NP_001280073.1 phosphorylase b kinase gamma catalytic chain, skeletal muscle/heart isoform in Sus scrofa

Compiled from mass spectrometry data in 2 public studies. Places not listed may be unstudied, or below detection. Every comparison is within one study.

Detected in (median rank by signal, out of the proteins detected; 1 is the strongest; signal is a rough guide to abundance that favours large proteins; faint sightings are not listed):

- biceps femoris muscle | #230 of 910 (1 study)
- triceps brachii muscle | #240 of 950 (1 study)
- skeletal muscle | #740 of 2100 (1 study)
- skeletal muscle (thigh) | #860 of 1700 (1 study)
- skeletal muscle (upper arm) | #920 of 1600 (1 study)

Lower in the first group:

- DMD exon 52 deletion vs wild type, 4 months old [skeletal muscle of domestic pigs]: 3.1-fold (n=4)